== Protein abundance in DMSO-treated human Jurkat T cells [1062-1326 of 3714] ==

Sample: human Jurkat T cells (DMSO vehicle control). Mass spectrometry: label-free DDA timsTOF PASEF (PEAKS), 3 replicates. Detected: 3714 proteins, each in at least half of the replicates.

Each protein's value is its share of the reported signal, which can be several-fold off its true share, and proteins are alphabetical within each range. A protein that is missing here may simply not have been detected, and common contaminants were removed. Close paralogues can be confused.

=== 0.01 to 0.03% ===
gene,accession,protein
ABCF1,Q8NE71,ATP-binding cassette sub-family F member 1
ABHD10,Q9NUJ1,"Palmitoyl-protein thioesterase ABHD10, mitochondrial"
ACAD9,Q9H845,"Complex I assembly factor ACAD9, mitochondrial"
ACO1,P21399,Cytoplasmic aconitate hydratase
AFG3L2,Q9Y4W6,Mitochondrial inner membrane m-AAA protease component AFG3L2
AP2B1,P63010,AP-2 complex subunit beta
AP2M1,Q96CW1,AP-2 complex subunit mu
ARHGEF6,Q15052,Rho guanine nucleotide exchange factor 6
ARPC5L,Q9BPX5,Actin-related protein 2/3 complex subunit 5-like protein
ATG3,Q9NT62,Ubiquitin-like-conjugating enzyme ATG3
BAZ1A,Q9NRL2,Bromodomain adjacent to zinc finger domain protein 1A
BCAS2,O75934,Pre-mRNA-splicing factor SPF27
BMS1,Q14692,Ribosome biogenesis protein BMS1 homolog
BTF3L4,Q96K17,Transcription factor BTF3 homolog 4
C9orf78,Q9NZ63,Splicing factor C9orf78
CAPZA2,P47755,F-actin-capping protein subunit alpha-2
CARS1,P49589,"Cysteine--tRNA ligase, cytoplasmic"
CASP3,P42574,Caspase-3
CAT,P04040,Catalase
CELF2,O95319,CUGBP Elav-like family member 2
CHAF1B,Q13112,Chromatin assembly factor 1 subunit B
CHD1,O14646,Chromodomain-helicase-DNA-binding protein 1
CHMP5,Q9NZZ3,Charged multivesicular body protein 5
COPS7B,Q9H9Q2,COP9 signalosome complex subunit 7b
COX4I1,P13073,"Cytochrome c oxidase subunit 4 isoform 1, mitochondrial"
CPNE3,O75131,Copine-3
CSTF1,Q05048,Cleavage stimulation factor subunit 1
CWF19L1,Q69YN2,CWF19-like protein 1
DCK,P27707,Deoxycytidine kinase
DCP1A,Q9NPI6,mRNA-decapping enzyme 1A
DCTN3,O75935,Dynactin subunit 3
DHX30,Q7L2E3,ATP-dependent RNA helicase DHX30
DNAJB1,P25685,DnaJ homolog subfamily B member 1
DNAJC9,Q8WXX5,DnaJ homolog subfamily C member 9
DPP3,Q9NY33,Dipeptidyl peptidase 3
DYNLT1,P63172,Dynein light chain Tctex-type 1
EDC4,Q6P2E9,Enhancer of mRNA-decapping protein 4
EIF2AK2,P19525,"Interferon-induced, double-stranded RNA-activated protein kinase"
EIF2B1,Q14232,Translation initiation factor eIF2B subunit alpha
EIF2B2,P49770,Translation initiation factor eIF2B subunit beta
EIF3J,O75822,Eukaryotic translation initiation factor 3 subunit J
ELMO1,Q92556,Engulfment and cell motility protein 1
ESYT1,Q9BSJ8,Extended synaptotagmin-1
FAF1,Q9UNN5,FAS-associated factor 1
FAHD2A,Q96GK7,"Oxaloacetate tautomerase FAHD2A, mitochondrial"
FAM136A,Q96C01,Protein FAM136A
FKBP8,Q14318,Peptidyl-prolyl cis-trans isomerase FKBP8
FLII,Q13045,Protein flightless-1 homolog
G3BP2,Q9UN86,Ras GTPase-activating protein-binding protein 2
GET3,O43681,ATPase GET3
GIGYF2,Q6Y7W6,GRB10-interacting GYF protein 2
GINS3,Q9BRX5,DNA replication complex GINS protein PSF3
GLG1,Q92896,Golgi apparatus protein 1
GNPDA1,P46926,Glucosamine-6-phosphate deaminase 1
GOLGA3,Q08378,Golgin subfamily A member 3
GTF2F2,P13984,General transcription factor IIF subunit 2
HEATR1,Q9H583,HEAT repeat-containing protein 1
HEBP2,Q9Y5Z4,Heme-binding protein 2
HGS,O14964,Hepatocyte growth factor-regulated tyrosine kinase substrate
IGF2BP3,O00425,Insulin-like growth factor 2 mRNA-binding protein 3
IK,Q13123,Protein Red
IQGAP2,Q13576,Ras GTPase-activating-like protein IQGAP2
KPNA1,P52294,Importin subunit alpha-5
LCP2,Q13094,Lymphocyte cytosolic protein 2
LIG3,P49916,DNA ligase 3
LZIC,Q8WZA0,Protein LZIC
MAPK14,Q16539,Mitogen-activated protein kinase 14
MAX,P61244,Protein max
MBD3,O95983,Methyl-CpG-binding domain protein 3
MGMT,P16455,Methylated-DNA--protein-cysteine methyltransferase
MRPS27,Q92552,Small ribosomal subunit protein mS27
MYBBP1A,Q9BQG0,Myb-binding protein 1A
NARS1,O43776,"Asparagine--tRNA ligase, cytoplasmic"
NDUFB9,Q9Y6M9,NADH dehydrogenase [ubiquinone] 1 beta subcomplex subunit 9
NDUFS1,P28331,"NADH-ubiquinone oxidoreductase 75 kDa subunit, mitochondrial"
NDUFS3,O75489,"NADH dehydrogenase [ubiquinone] iron-sulfur protein 3, mitochondrial"
NEK7,Q8TDX7,Serine/threonine-protein kinase Nek7
NNT,Q13423,"NAD(P) transhydrogenase, mitochondrial"
NOB1,Q9ULX3,RNA-binding protein NOB1
NOL11,Q9H8H0,Nucleolar protein 11
NUP98,P52948,Nuclear pore complex protein Nup98-Nup96
OGFOD1,Q8N543,Prolyl 3-hydroxylase OGFOD1
PALM2AKAP2,Q9Y2D5,PALM2-AKAP2 fusion protein
PDE12,Q6L8Q7,"2',5'-phosphodiesterase 12"
PLEC,Q15149,Plectin
PMPCA,Q10713,Mitochondrial-processing peptidase subunit alpha
PMVK,Q15126,Phosphomevalonate kinase
PNPO,Q9NVS9,Pyridoxine-5'-phosphate oxidase
POLR2B,P30876,DNA-directed RNA polymerase II subunit RPB2
PPAT,Q06203,Amidophosphoribosyltransferase
PPIF,P30405,"Peptidyl-prolyl cis-trans isomerase F, mitochondrial"
PPP1R12A,O14974,Protein phosphatase 1 regulatory subunit 12A
PPP2CA,P67775,Serine/threonine-protein phosphatase 2A catalytic subunit alpha isoform
PRPF3,O43395,U4/U6 small nuclear ribonucleoprotein Prp3
PRPF4,O43172,U4/U6 small nuclear ribonucleoprotein Prp4
PSMG3,Q9BT73,Proteasome assembly chaperone 3
PYCR2,Q96C36,Pyrroline-5-carboxylate reductase 2
PYGB,P11216,"Glycogen phosphorylase, brain form"
RAC1,P63000,Ras-related C3 botulinum toxin substrate 1
RBM14,Q96PK6,RNA-binding protein 14
RFC1,P35251,Replication factor C subunit 1
RIF1,Q5UIP0,Telomere-associated protein RIF1
RNF213,Q63HN8,E3 ubiquitin-protein ligase RNF213
RPS27L,Q71UM5,Ribosomal protein eS27-like
RRP15,Q9Y3B9,RRP15-like protein
SAFB,Q15424,Scaffold attachment factor B1
SCCPDH,Q8NBX0,Saccharopine dehydrogenase-like oxidoreductase
SCFD1,Q8WVM8,Sec1 family domain-containing protein 1
SEC13,P55735,Protein SEC13 homolog
SFXN1,Q9H9B4,Sideroflexin-1
SKIC8,Q9GZS3,Superkiller complex protein 8
SMS,P52788,Spermine synthase
SMU1,Q2TAY7,WD40 repeat-containing protein SMU1
SNW1,Q13573,SNW domain-containing protein 1
SNX6,Q9UNH7,Sorting nexin-6
STK26,Q9P289,Serine/threonine-protein kinase 26
SUCLA2,Q9P2R7,"Succinate--CoA ligase [ADP-forming] subunit beta, mitochondrial"
SUPT5H,O00267,Transcription elongation factor SPT5
TERF2IP,Q9NYB0,Telomeric repeat-binding factor 2-interacting protein 1
TFAM,Q00059,"Transcription factor A, mitochondrial"
TIMM13,Q9Y5L4,Mitochondrial import inner membrane translocase subunit Tim13
TIPRL,O75663,TIP41-like protein
TMED10,P49755,Transmembrane emp24 domain-containing protein 10
TMOD3,Q9NYL9,Tropomodulin-3
TOMM40,O96008,Mitochondrial import receptor subunit TOM40 homolog
TRIM25,Q14258,E3 ubiquitin/ISG15 ligase TRIM25
TRNT1,Q96Q11,"CCA tRNA nucleotidyltransferase 1, mitochondrial"
TXNDC9,O14530,Thioredoxin domain-containing protein 9
TXNL4A,P83876,Thioredoxin-like protein 4A
UBE2O,Q9C0C9,(E3-independent) E2 ubiquitin-conjugating enzyme
UFM1,P61960,Ubiquitin-fold modifier 1
USO1,O60763,General vesicular transport factor p115
USP15,Q9Y4E8,Ubiquitin carboxyl-terminal hydrolase 15
WASF2,Q9Y6W5,Actin-binding protein WASF2
WBP11,Q9Y2W2,WW domain-binding protein 11
WDHD1,O75717,WD repeat and HMG-box DNA-binding protein 1
XPO5,Q9HAV4,Exportin-5

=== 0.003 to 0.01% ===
gene_name,accession,description
ACTR1A,P61163,Alpha-centractin
AP1M1,Q9BXS5,AP-1 complex subunit mu-1
AP3D1,O14617,AP-3 complex subunit delta-1
APBB1IP,Q7Z5R6,Amyloid beta A4 precursor protein-binding family B member 1-interacting protein
APEH,P13798,Acylamino-acid-releasing enzyme
ARHGEF1,Q92888,Rho guanine nucleotide exchange factor 1
ARID1A,O14497,AT-rich interactive domain-containing protein 1A
ARL1,P40616,ADP-ribosylation factor-like protein 1
ATG4B,Q9Y4P1,Cysteine protease ATG4B
ATL3,Q6DD88,Atlastin-3
ATOX1,O00244,Copper transport protein ATOX1
ATP5IF1,Q9UII2,"ATPase inhibitor, mitochondrial"
BUD31,P41223,Protein BUD31 homolog
CASP6,P55212,Caspase-6
CBFB,Q13951,Core-binding factor subunit beta
CCDC124,Q96CT7,Coiled-coil domain-containing protein 124
CENPF,P49454,Centromere protein F
CNOT1,A5YKK6,CCR4-NOT transcription complex subunit 1
COPS9,Q8WXC6,COP9 signalosome complex subunit 9
CPNE1,Q99829,Copine-1
CPSF1,Q10570,Cleavage and polyadenylation specificity factor subunit 1
CPSF2,Q9P2I0,Cleavage and polyadenylation specificity factor subunit 2
CPSF7,Q8N684,Cleavage and polyadenylation specificity factor subunit 7
CRLF3,Q8IUI8,Cytokine receptor-like factor 3
CSNK2A2,P19784,Casein kinase II subunit alpha'
CTSC,P53634,Dipeptidyl peptidase 1
CWC15,Q9P013,Spliceosome-associated protein CWC15 homolog
CWC27,Q6UX04,Spliceosome-associated protein CWC27 homolog
DAP3,P51398,Small ribosomal subunit protein mS29
DCTN4,Q9UJW0,Dynactin subunit 4
DDA1,Q9BW61,DET1- and DDB1-associated protein 1
DDX47,Q9H0S4,Probable ATP-dependent RNA helicase DDX47
DECR1,Q16698,"2,4-dienoyl-CoA reductase [(3E)-enoyl-CoA-producing], mitochondrial"
DIABLO,Q9NR28,Diablo IAP-binding mitochondrial protein
DYNC1I2,Q13409,Cytoplasmic dynein 1 intermediate chain 2
DYNLL2,Q96FJ2,"Dynein light chain 2, cytoplasmic"
EIF3F,O00303,Eukaryotic translation initiation factor 3 subunit F
EIF4A2,Q14240,Eukaryotic initiation factor 4A-II
ELAC2,Q9BQ52,Zinc phosphodiesterase ELAC protein 2
ERO1A,Q96HE7,ERO1-like protein alpha
ESYT2,A0FGR8,Extended synaptotagmin-2
EXOSC9,Q06265,Exosome complex component RRP45
FAM114A2,Q9NRY5,Protein FAM114A2
FTO,Q9C0B1,Alpha-ketoglutarate-dependent dioxygenase FTO
FUBP3,Q96I24,Far upstream element-binding protein 3
GGCT,O75223,Gamma-glutamylcyclotransferase
GNB2,P62879,Guanine nucleotide-binding protein G(I)/G(S)/G(T) subunit beta-2
GON7,Q9BXV9,EKC/KEOPS complex subunit GON7
GTF2B,Q00403,Transcription initiation factor IIB
GTF2I,P78347,General transcription factor II-I
GTF3C5,Q9Y5Q8,General transcription factor 3C polypeptide 5
HBS1L,Q9Y450,HBS1-like protein
HDGFL2,Q7Z4V5,Hepatoma-derived growth factor-related protein 2
HOOK3,Q86VS8,Protein Hook homolog 3
HSPA14,Q0VDF9,Heat shock 70 kDa protein 14
HSPA1L,P34931,Heat shock 70 kDa protein 1-like
HUWE1,Q7Z6Z7,E3 ubiquitin-protein ligase HUWE1
IKZF1,Q13422,DNA-binding protein Ikaros
KIF2C,Q99661,Kinesin-like protein KIF2C
KIF4A,O95239,Chromosome-associated kinesin KIF4A
MAP2K1,Q02750,Dual specificity mitogen-activated protein kinase kinase 1
MAP2K2,P36507,Dual specificity mitogen-activated protein kinase kinase 2
MAP4K4,O95819,Mitogen-activated protein kinase kinase kinase kinase 4
MARCKSL1,P49006,MARCKS-related protein
MRPL1,Q9BYD6,Large ribosomal subunit protein uL1m
NAA10,P41227,N-alpha-acetyltransferase 10
NABP2,Q9BQ15,SOSS complex subunit B1
NAPG,Q99747,Gamma-soluble NSF attachment protein
NCAPG,Q9BPX3,Condensin complex subunit 3
NDUFA8,P51970,NADH dehydrogenase [ubiquinone] 1 alpha subcomplex subunit 8
NISCH,Q9Y2I1,Nischarin
NPC2,P61916,NPC intracellular cholesterol transporter 2
NTPCR,Q9BSD7,Cancer-related nucleoside-triphosphatase
NUP210,Q8TEM1,Nuclear pore membrane glycoprotein 210
NUP93,Q8N1F7,Nuclear pore complex protein Nup93
OCIAD1,Q9NX40,OCIA domain-containing protein 1
OSBP,P22059,Oxysterol-binding protein 1
PARN,O95453,Poly(A)-specific ribonuclease PARN
PCBP1,Q15365,Poly(rC)-binding protein 1
PCMT1,P22061,Protein-L-isoaspartate(D-aspartate) O-methyltransferase
PDS5B,Q9NTI5,Sister chromatid cohesion protein PDS5 homolog B
PFAS,O15067,Phosphoribosylformylglycinamidine synthase
PIN1,Q13526,Peptidyl-prolyl cis-trans isomerase NIMA-interacting 1
PKN1,Q16512,Serine/threonine-protein kinase N1
PLS1,Q14651,Plastin-1
POLR2D,O15514,DNA-directed RNA polymerase II subunit RPB4
PPP4R2,Q9NY27,Serine/threonine-protein phosphatase 4 regulatory subunit 2
PRPF31,Q8WWY3,U4/U6 small nuclear ribonucleoprotein Prp31
PRPS2,P11908,Ribose-phosphate pyrophosphokinase 2
PRRC2C,Q9Y520,Protein PRRC2C
PSAP,P07602,Prosaposin
PSME3IP1,Q9GZU8,PSME3-interacting protein
RAB8B,Q92930,Ras-related protein Rab-8B
RBM28,Q9NW13,RNA-binding protein 28
RNMT,O43148,mRNA cap guanine-N(7) methyltransferase
RO60,P10155,RNA-binding protein RO60
ROCK1,Q13464,Rho-associated protein kinase 1
ROCK2,O75116,Rho-associated protein kinase 2
RPA2,P15927,Replication protein A 32 kDa subunit
RRP12,Q5JTH9,RRP12-like protein
RTF1,Q92541,RNA polymerase-associated protein RTF1 homolog
SAMM50,Q9Y512,Sorting and assembly machinery component 50 homolog
SCAF11,Q99590,Protein SCAF11
SEC22B,O75396,Vesicle-trafficking protein SEC22b
SEC31A,O94979,Protein transport protein Sec31A
SEPHS1,P49903,"Selenide, water dikinase 1"
SIN3A,Q96ST3,Paired amphipathic helix protein Sin3a
SNRPB2,P08579,U2 small nuclear ribonucleoprotein B''
SNX2,O60749,Sorting nexin-2
SRPK2,P78362,SRSF protein kinase 2
SSBP2,P81877,Single-stranded DNA-binding protein 2
STK39,Q9UEW8,STE20/SPS1-related proline-alanine-rich protein kinase
STRBP,Q96SI9,Spermatid perinuclear RNA-binding protein
TACC3,Q9Y6A5,Transforming acidic coiled-coil-containing protein 3
TBCE,Q15813,Tubulin-specific chaperone E
THUMPD1,Q9NXG2,THUMP domain-containing protein 1
TIMM10,P62072,Mitochondrial import inner membrane translocase subunit Tim10
TP53RK,Q96S44,EKC/KEOPS complex subunit TP53RK
TTC4,O95801,Tetratricopeptide repeat protein 4
UBQLN1,Q9UMX0,Ubiquilin-1
UQCRFS1,P47985,"Cytochrome b-c1 complex subunit Rieske, mitochondrial"
UTP14A,Q9BVJ6,U3 small nucleolar RNA-associated protein 14 homolog A
VPS35,Q96QK1,Vacuolar protein sorting-associated protein 35
VTA1,Q9NP79,Vacuolar protein sorting-associated protein VTA1 homolog
WDR74,Q6RFH5,WD repeat-containing protein 74
XRCC1,P18887,DNA repair protein XRCC1
YBX3,P16989,Y-box-binding protein 3
ZC3HAV1L,Q96H79,Zinc finger CCCH-type antiviral protein 1-like